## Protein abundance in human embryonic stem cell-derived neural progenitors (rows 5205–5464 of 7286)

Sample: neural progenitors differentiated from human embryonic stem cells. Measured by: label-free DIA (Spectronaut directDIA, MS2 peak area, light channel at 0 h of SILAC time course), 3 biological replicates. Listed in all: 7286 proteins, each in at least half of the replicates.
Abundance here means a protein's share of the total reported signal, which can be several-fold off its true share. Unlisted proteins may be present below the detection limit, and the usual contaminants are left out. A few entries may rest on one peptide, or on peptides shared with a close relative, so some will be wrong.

| gene name | protein id | protein | amount (ppm) |
| --- | --- | --- | --- |
| LGR4 | Q9BXB1 | Leucine-rich repeat-containing G-protein coupled receptor 4 | 14 |
| ITGB5 | P18084 | Integrin beta-5 | 14 |
| BTBD1 | Q9H0C5 | BTB/POZ domain-containing protein 1 | 14 |
| SMO | Q99835 | Protein smoothened | 14 |
| RIPK1 | Q13546 | Receptor-interacting serine/threonine-protein kinase 1 | 14 |
| GON7 | Q9BXV9 | EKC/KEOPS complex subunit GON7 | 14 |
| ALG3 | Q92685 | Dol-P-Man:Man(5)GlcNAc(2)-PP-Dol alpha-1,3-mannosyltransferase | 14 |
| PRKAB1 | Q9Y478 | 5'-AMP-activated protein kinase subunit beta-1 | 14 |
| RASAL2 | Q9UJF2 | Ras GTPase-activating protein nGAP | 14 |
| NATD1 | Q8N6N6 | Protein NATD1 | 14 |
| BOLA1 | Q9Y3E2 | BolA-like protein 1 | 14 |
| ZBTB12 | Q9Y330 | Zinc finger and BTB domain-containing protein 12 | 14 |
| WDR89 | Q96FK6 | WD repeat-containing protein 89 | 14 |
| POLR2M | P0CAP2 | DNA-directed RNA polymerase II subunit GRINL1A | 14 |
| NPTX2 | P47972 | Neuronal pentraxin-2 | 14 |
| POGK | Q9P215 | Pogo transposable element with KRAB domain | 14 |
| PSMG4 | Q5JS54 | Proteasome assembly chaperone 4 | 14 |
| B4GALT7 | Q9UBV7 | Beta-1,4-galactosyltransferase 7 | 14 |
| GOSR2 | O14653 | Golgi SNAP receptor complex member 2 | 14 |
| STX4 | Q12846 | Syntaxin-4 | 14 |
| JMJD6 | Q6NYC1 | Bifunctional arginine demethylase and lysyl-hydroxylase JMJD6 | 14 |
| FBXL18 | Q96ME1 | F-box/LRR-repeat protein 18 | 14 |
| TBCEL | Q5QJ74 | Tubulin-specific chaperone cofactor E-like protein | 14 |
| BCKDK | O14874 | Branched-chain alpha-ketoacid dehydrogenase kinase | 14 |
| NKRF | O15226 | NF-kappa-B-repressing factor | 14 |
| ANXA4 | P09525 | Annexin A4 | 14 |
| HAUS3 | Q68CZ6 | HAUS augmin-like complex subunit 3 | 14 |
| CD46 | P15529 | Membrane cofactor protein | 14 |
| ZBTB11 | O95625 | Zinc finger and BTB domain-containing protein 11 | 14 |
| ANKZF1 | Q9H8Y5 | tRNA endonuclease ANKZF1 | 14 |
| KIF5A | Q12840 | Kinesin heavy chain isoform 5A | 14 |
| ZNF451 | Q9Y4E5 | E3 SUMO-protein ligase ZNF451 | 14 |
| N4BP3 | O15049 | NEDD4-binding protein 3 | 14 |
| CANT1 | Q8WVQ1 | Soluble calcium-activated nucleotidase 1 | 14 |
| OS9 | Q13438 | Protein OS-9 | 14 |
| COL5A2 | P05997 | Collagen alpha-2(V) chain | 14 |
| TSPAN14 | Q8NG11 | Tetraspanin-14 | 14 |
| ARL15 | Q9NXU5 | ADP-ribosylation factor-like protein 15 | 14 |
| CRIP2 | P52943 | Cysteine-rich protein 2 | 14 |
| MAP3K20 | Q9NYL2 | Mitogen-activated protein kinase kinase kinase 20 | 14 |
| PGK2 | P07205 | Phosphoglycerate kinase 2 | 14 |
| CBLB | Q13191 | E3 ubiquitin-protein ligase CBL-B | 14 |
| CNOT6 | Q9ULM6 | CCR4-NOT transcription complex subunit 6 | 14 |
| INTS14 | Q96SY0 | Integrator complex subunit 14 | 14 |
| RAB3C | Q96E17 | Ras-related protein Rab-3C | 14 |
| MPC2 | O95563 | Mitochondrial pyruvate carrier 2 | 14 |
| MAN1A1 | P33908 | Mannosyl-oligosaccharide 1,2-alpha-mannosidase IA | 14 |
| MAD2L1BP | Q15013 | MAD2L1-binding protein | 14 |
| PTGIS | Q16647 | Prostacyclin synthase | 14 |
| BRPF3 | Q9ULD4 | Bromodomain and PHD finger-containing protein 3 | 14 |
| PLEKHM2 | Q8IWE5 | Pleckstrin homology domain-containing family M member 2 | 14 |
| UBE3C | Q15386 | Ubiquitin-protein ligase E3C | 14 |
| NCAPD3 | P42695 | Condensin-2 complex subunit D3 | 14 |
| CLCN6 | P51797 | H(+)/Cl(-) exchange transporter 6 | 14 |
| AFF1 | P51825 | AF4/FMR2 family member 1 | 14 |
| TPMT | P51580 | Thiopurine S-methyltransferase | 14 |
| P2RX3 | P56373 | P2X purinoceptor 3 | 14 |
| GFM2 | Q969S9 | Ribosome-releasing factor 2, mitochondrial | 14 |
| PLEKHF2 | Q9H8W4 | Pleckstrin homology domain-containing family F member 2 | 14 |
| RPUSD3 | Q6P087 | Mitochondrial mRNA pseudouridine synthase RPUSD3 | 14 |
| ZNG1B | Q8IUF1 | Zinc-regulated GTPase metalloprotein activator 1B | 14 |
| ITM2B | Q9Y287 | Integral membrane protein 2B | 14 |
| AGA | P20933 | N(4)-(beta-N-acetylglucosaminyl)-L-asparaginase | 14 |
| SMIM12 | Q96EX1 | Small integral membrane protein 12 | 14 |
| STX3 | Q13277 | Syntaxin-3 | 14 |
| BPGM | P07738 | Bisphosphoglycerate mutase | 14 |
| MAPK8IP3 | Q9UPT6 | C-Jun-amino-terminal kinase-interacting protein 3 | 14 |
| AKT3 | Q9Y243 | RAC-gamma serine/threonine-protein kinase | 14 |
| CTNNAL1 | Q9UBT7 | Alpha-catulin | 14 |
| RFX1 | P22670 | MHC class II regulatory factor RFX1 | 14 |
| POLE2 | P56282 | DNA polymerase epsilon subunit 2 | 14 |
| SPON1 | Q9HCB6 | Spondin-1 | 14 |
| PRKD2 | Q9BZL6 | Serine/threonine-protein kinase D2 | 14 |
| ELOA3DP | A6NLF2 | Elongin-A3 member D | 14 |
| KDM5A | P29375 | Lysine-specific demethylase 5A | 14 |
| PDCD2 | Q16342 | Programmed cell death protein 2 | 14 |
| KCTD5 | Q9NXV2 | BTB/POZ domain-containing protein KCTD5 | 14 |
| VAMP7 | P51809 | Vesicle-associated membrane protein 7 | 14 |
| RBM45 | Q8IUH3 | RNA-binding protein 45 | 14 |
| NUBPL | Q8TB37 | Iron-sulfur cluster transfer protein NUBPL | 14 |
| ECE1 | P42892 | Endothelin-converting enzyme 1 | 14 |
| DIP2C | Q9Y2E4 | Disco-interacting protein 2 homolog C | 14 |
| MTCL2 | O94964 | Microtubule cross-linking factor 2 | 14 |
| RBM38 | Q9H0Z9 | RNA-binding protein 38 | 14 |
| MED24 | O75448 | Mediator of RNA polymerase II transcription subunit 24 | 14 |
| WRN | Q14191 | Bifunctional 3'-5' exonuclease/ATP-dependent helicase WRN | 14 |
| RIC8B | Q9NVN3 | Chaperone Ric-8B | 14 |
| CCNH | P51946 | Cyclin-H | 14 |
| MAPK9 | P45984 | Mitogen-activated protein kinase 9 | 14 |
| ITM2C | Q9NQX7 | Integral membrane protein 2C | 14 |
| MARK1 | Q9P0L2 | Serine/threonine-protein kinase MARK1 | 14 |
| APBA1 | Q02410 | Amyloid-beta A4 precursor protein-binding family A member 1 | 14 |
| SLC9A6 | Q92581 | Sodium/hydrogen exchanger 6 | 14 |
| LTN1 | O94822 | E3 ubiquitin-protein ligase listerin | 14 |
| ZNF330 | Q9Y3S2 | Zinc finger protein 330 | 14 |
| PIAS4 | Q8N2W9 | E3 SUMO-protein ligase PIAS4 | 14 |
| ZFYVE21 | Q9BQ24 | Zinc finger FYVE domain-containing protein 21 | 14 |
| BECN1 | Q14457 | Beclin-1 | 14 |
| DUS2 | Q9NX74 | tRNA-dihydrouridine(20) synthase [NAD(P)+]-like | 14 |
| UBN2 | Q6ZU65 | Ubinuclein-2 | 14 |
| RMND5A | Q9H871 | E3 ubiquitin-protein transferase RMND5A | 14 |
| C2orf76 | Q3KRA6 | UPF0538 protein C2orf76 | 14 |
| DIRAS1 | O95057 | GTP-binding protein Di-Ras1 | 14 |
| BAD | Q92934 | Bcl2-associated agonist of cell death | 14 |
| PRDM10 | Q9NQV6 | PR domain zinc finger protein 10 | 14 |
| ZKSCAN8 | Q15776 | Zinc finger protein with KRAB and SCAN domains 8 | 13 |
| FAM171A2 | A8MVW0 | Protein FAM171A2 | 13 |
| SGF29 | Q96ES7 | SAGA-associated factor 29 | 13 |
| FECH | P22830 | Ferrochelatase, mitochondrial | 13 |
| TRIT1 | Q9H3H1 | tRNA dimethylallyltransferase | 13 |
| ZFAND6 | Q6FIF0 | AN1-type zinc finger protein 6 | 13 |
| SGTB | Q96EQ0 | Small glutamine-rich tetratricopeptide repeat-containing protein beta | 13 |
| BICRA | Q9NZM4 | BRD4-interacting chromatin-remodeling complex-associated protein | 13 |
| R3HCC1 | Q9Y3T6 | R3H and coiled-coil domain-containing protein 1 | 13 |
| MSL2 | Q9HCI7 | E3 ubiquitin-protein ligase MSL2 | 13 |
| PRPF40B | Q6NWY9 | Pre-mRNA-processing factor 40 homolog B | 13 |
| CYSTM1 | Q9H1C7 | Cysteine-rich and transmembrane domain-containing protein 1 | 13 |
| EFR3B | Q9Y2G0 | Protein EFR3 homolog B | 13 |
| DHRS11 | Q6UWP2 | Dehydrogenase/reductase SDR family member 11 | 13 |
| BIRC5 | O15392 | Baculoviral IAP repeat-containing protein 5 | 13 |
| MTMR6 | Q9Y217 | Phosphatidylinositol-3,5-bisphosphate 3-phosphatase MTMR6 | 13 |
| ERCC3 | P19447 | General transcription and DNA repair factor IIH helicase/translocase subunit XPB | 13 |
| MRPL57 | Q9BQC6 | Large ribosomal subunit protein mL63 | 13 |
| PPP1R13L | Q8WUF5 | RelA-associated inhibitor | 13 |
| ZNF8 | P17098 | Zinc finger protein 8 | 13 |
| TIAM1 | Q13009 | Rho guanine nucleotide exchange factor TIAM1 | 13 |
| PKIG | Q9Y2B9 | cAMP-dependent protein kinase inhibitor gamma | 13 |
| AKAP13 | Q12802 | A-kinase anchor protein 13 | 13 |
| SAMHD1 | Q9Y3Z3 | Deoxynucleoside triphosphate triphosphohydrolase SAMHD1 | 13 |
| MAN2A1 | Q16706 | Alpha-mannosidase 2 | 13 |
| DLL1 | O00548 | Delta-like protein 1 | 13 |
| RASA2 | Q15283 | Ras GTPase-activating protein 2 | 13 |
| RAVER2 | Q9HCJ3 | Ribonucleoprotein PTB-binding 2 | 13 |
| SLC38A1 | Q9H2H9 | Sodium-coupled neutral amino acid symporter 1 | 13 |
| MTARC1 | Q5VT66 | Mitochondrial amidoxime-reducing component 1 | 13 |
| CEP97 | Q8IW35 | Centrosomal protein of 97 kDa | 13 |
| DENND4C | Q5VZ89 | DENN domain-containing protein 4C | 13 |
| DCAF10 | Q5QP82 | DDB1- and CUL4-associated factor 10 | 13 |
| DGLUCY | Q7Z3D6 | D-glutamate cyclase, mitochondrial | 13 |
| GALM | Q96C23 | Galactose mutarotase | 13 |
| OCRL | Q01968 | Inositol polyphosphate 5-phosphatase OCRL | 13 |
| KAT14 | Q9H8E8 | Cysteine-rich protein 2-binding protein | 13 |
| THTPA | Q9BU02 | Thiamine-triphosphatase | 13 |
| TGFBRAP1 | Q8WUH2 | Transforming growth factor-beta receptor-associated protein 1 | 13 |
| PTCH1 | Q13635 | Protein patched homolog 1 | 13 |
| PITPNM1 | O00562 | Membrane-associated phosphatidylinositol transfer protein 1 | 13 |
| PRMT6 | Q96LA8 | Protein arginine N-methyltransferase 6 | 13 |
| SIVA1 | O15304 | Apoptosis regulatory protein Siva | 13 |
| ALKBH6 | Q3KRA9 | Probable RNA/DNA demethylase ALKBH6 | 13 |
| CLN5 | O75503 | Bis(monoacylglycero)phosphate synthase CLN5 | 13 |
| PUS3 | Q9BZE2 | tRNA pseudouridine(38/39) synthase | 13 |
| TEAD3 | Q99594 | Transcriptional enhancer factor TEF-5 | 13 |
| KIRREL1 | Q96J84 | Kin of IRRE-like protein 1 | 13 |
| ZFAND2B | Q8WV99 | AN1-type zinc finger protein 2B | 13 |
| PEX1 | O43933 | Peroxisomal ATPase PEX1 | 13 |
| ZBTB1 | Q9Y2K1 | Zinc finger and BTB domain-containing protein 1 | 13 |
| CNRIP1 | Q96F85 | CB1 cannabinoid receptor-interacting protein 1 | 13 |
| ANKRD54 | Q6NXT1 | Ankyrin repeat domain-containing protein 54 | 13 |
| NCBP2AS2 | Q69YL0 | Protein NCBP2AS2 | 13 |
| ZNF511 | Q8NB15 | Zinc finger protein 511 | 13 |
| SVIP | Q8NHG7 | Small VCP/p97-interacting protein | 13 |
| UBR2 | Q8IWV8 | E3 ubiquitin-protein ligase UBR2 | 13 |
| CREG1 | O75629 | Protein CREG1 | 13 |
| NOTCH3 | Q9UM47 | Neurogenic locus notch homolog protein 3 | 13 |
| FAM169A | Q9Y6X4 | Soluble lamin-associated protein of 75 kDa | 13 |
| PPP1R12C | Q9BZL4 | Protein phosphatase 1 regulatory subunit 12C | 13 |
| KDELR2 | P33947 | ER lumen protein-retaining receptor 2 | 13 |
| ING1 | Q9UK53 | Inhibitor of growth protein 1 | 13 |
| RAD54L2 | Q9Y4B4 | Helicase ARIP4 | 13 |
| MAP4K5 | Q9Y4K4 | Mitogen-activated protein kinase kinase kinase kinase 5 | 13 |
| COQ8B | Q96D53 | Atypical kinase COQ8B, mitochondrial | 13 |
| TMED8 | Q6PL24 | Protein TMED8 | 13 |
| ACTR1B | P42025 | Beta-centractin | 13 |
| PNPLA6 | Q8IY17 | Patatin-like phospholipase domain-containing protein 6 | 13 |
| HPS6 | Q86YV9 | BLOC-2 complex member HPS6 | 13 |
| ASAP3 | Q8TDY4 | Arf-GAP with SH3 domain, ANK repeat and PH domain-containing protein 3 | 13 |
| ONECUT2 | O95948 | One cut domain family member 2 | 13 |
| DOCK4 | Q8N1I0 | Dedicator of cytokinesis protein 4 | 13 |
| LRRC8A | Q8IWT6 | Volume-regulated anion channel subunit LRRC8A | 13 |
| UBIAD1 | Q9Y5Z9 | UbiA prenyltransferase domain-containing protein 1 | 13 |
| PMM1 | Q92871 | Phosphomannomutase 1 | 13 |
| DNAJB5 | O75953 | DnaJ homolog subfamily B member 5 | 13 |
| GTF2E1 | P29083 | General transcription factor IIE subunit 1 | 13 |
| NDUFAF1 | Q9Y375 | Complex I intermediate-associated protein 30, mitochondrial | 13 |
| INPP4A | Q96PE3 | Inositol polyphosphate-4-phosphatase type I A | 13 |
| PLXNB1 | O43157 | Plexin-B1 | 13 |
| CMTM4 | Q8IZR5 | CKLF-like MARVEL transmembrane domain-containing protein 4 | 13 |
| SLC25A33 | Q9BSK2 | Solute carrier family 25 member 33 | 13 |
| SLC35B4 | Q969S0 | Nucleotide sugar transporter SLC35B4 | 13 |
| SAT2 | Q96F10 | Thialysine N-epsilon-acetyltransferase | 13 |
| NUP42 | O15504 | Nucleoporin NUP42 | 13 |
| POTEF | A5A3E0 | POTE ankyrin domain family member F | 13 |
| PDP1 | Q9P0J1 | [Pyruvate dehydrogenase [acetyl-transferring]]-phosphatase 1, mitochondrial | 13 |
| KAT6A | Q92794 | Histone acetyltransferase KAT6A | 13 |
| RNF138 | Q8WVD3 | E3 ubiquitin-protein ligase RNF138 | 13 |
| ACSF3 | Q4G176 | Malonate--CoA ligase ACSF3, mitochondrial | 13 |
| LCMT2 | O60294 | tRNA wybutosine-synthesizing protein 4 | 13 |
| TTC28 | Q96AY4 | Tetratricopeptide repeat protein 28 | 13 |
| APH1A | Q96BI3 | Gamma-secretase subunit APH-1A | 13 |
| CLYBL | Q8N0X4 | Citramalyl-CoA lyase, mitochondrial | 13 |
| VCAN | P13611 | Versican core protein | 13 |
| ARFIP2 | P53365 | Arfaptin-2 | 13 |
| OBI1 | Q5W0B1 | ORC ubiquitin ligase 1 | 13 |
| GJC1 | P36383 | Gap junction gamma-1 protein | 13 |
| C15orf40 | Q8WUR7 | UPF0235 protein C15orf40 | 13 |
| MVB12A | Q96EY5 | Multivesicular body subunit 12A | 13 |
| TAF8 | Q7Z7C8 | Transcription initiation factor TFIID subunit 8 | 13 |
| OSBPL3 | Q9H4L5 | Oxysterol-binding protein-related protein 3 | 13 |
| GOLGA3 | Q08378 | Golgin subfamily A member 3 | 13 |
| INO80C | Q6PI98 | INO80 complex subunit C | 13 |
| GRPEL2 | Q8TAA5 | GrpE protein homolog 2, mitochondrial | 13 |
| ARK2N | Q96B23 | Protein ARK2N | 13 |
| GCC1 | Q96CN9 | GRIP and coiled-coil domain-containing protein 1 | 13 |
| TMEM47 | Q9BQJ4 | Transmembrane protein 47 | 13 |
| DMWD | Q09019 | Dystrophia myotonica WD repeat-containing protein | 13 |
| TULP3 | O75386 | Tubby-related protein 3 | 13 |
| GUF1 | Q8N442 | Translation factor GUF1, mitochondrial | 13 |
| ITGA2 | P17301 | Integrin alpha-2 | 13 |
| ZCRB1 | Q8TBF4 | Zinc finger CCHC-type and RNA-binding motif-containing protein 1 | 13 |
| C18orf32 | Q8TCD1 | UPF0729 protein C18orf32 | 13 |
| ERCC4 | Q92889 | DNA repair endonuclease XPF | 13 |
| CENPX | A8MT69 | Centromere protein X | 13 |
| EDEM3 | Q9BZQ6 | ER degradation-enhancing alpha-mannosidase-like protein 3 | 13 |
| ZNF668 | Q96K58 | Zinc finger protein 668 | 13 |
| SDC4 | P31431 | Syndecan-4 | 13 |
| TRAPPC13 | A5PLN9 | Trafficking protein particle complex subunit 13 | 13 |
| EXTL3 | O43909 | Exostosin-like 3 | 13 |
| WARS2 | Q9UGM6 | Tryptophan--tRNA ligase, mitochondrial | 13 |
| PRKAA2 | P54646 | 5'-AMP-activated protein kinase catalytic subunit alpha-2 | 13 |
| SCRN2 | Q96FV2 | Secernin-2 | 13 |
| SAPCD2 | Q86UD0 | Suppressor APC domain-containing protein 2 | 13 |
| MAP2K3 | P46734 | Dual specificity mitogen-activated protein kinase kinase 3 | 13 |
| PCIF1 | Q9H4Z3 | mRNA (2'-O-methyladenosine-N(6)-)-methyltransferase | 13 |
| AFG2B | Q9BVQ7 | ATPase family gene 2 protein homolog B | 13 |
| ENPP1 | P22413 | Ectonucleotide pyrophosphatase/phosphodiesterase family member 1 | 13 |
| GGCX | P38435 | Vitamin K-dependent gamma-carboxylase | 13 |
| VPS26C | O14972 | Vacuolar protein sorting-associated protein 26C | 13 |
| NFKBIB | Q15653 | NF-kappa-B inhibitor beta | 13 |
| PRPH | P41219 | Peripherin | 13 |
| TMEM87A | Q8NBN3 | Transmembrane protein 87A | 13 |
| SLAIN1 | Q8ND83 | SLAIN motif-containing protein 1 | 13 |
| VPS39 | Q96JC1 | Vam6/Vps39-like protein | 13 |
| GPC3 | P51654 | Glypican-3 | 13 |
| ARHGEF12 | Q9NZN5 | Rho guanine nucleotide exchange factor 12 | 13 |
| CPE | P16870 | Carboxypeptidase E | 13 |
| HACE1 | Q8IYU2 | E3 ubiquitin-protein ligase HACE1 | 13 |
| SUV39H1 | O43463 | Histone-lysine N-methyltransferase SUV39H1 | 12 |
| RPUSD4 | Q96CM3 | Pseudouridylate synthase RPUSD4, mitochondrial | 12 |
| C8orf82 | Q6P1X6 | UPF0598 protein C8orf82 | 12 |
| DHX35 | Q9H5Z1 | Probable ATP-dependent RNA helicase DHX35 | 12 |
| EIF2D | P41214 | Eukaryotic translation initiation factor 2D | 12 |
| FIZ1 | Q96SL8 | Flt3-interacting zinc finger protein 1 | 12 |
| TBC1D23 | Q9NUY8 | TBC1 domain family member 23 | 12 |
| CRELD1 | Q96HD1 | Protein disulfide isomerase CRELD1 | 12 |
| SNX30 | Q5VWJ9 | Sorting nexin-30 | 12 |
| CTDNEP1 | O95476 | CTD nuclear envelope phosphatase 1 | 12 |
| INIP | Q9NRY2 | SOSS complex subunit C | 12 |
| FRYL | O94915 | Protein furry homolog-like | 12 |
| CCDC97 | Q96F63 | Coiled-coil domain-containing protein 97 | 12 |
| SLC52A2 | Q9HAB3 | Solute carrier family 52, riboflavin transporter, member 2 | 12 |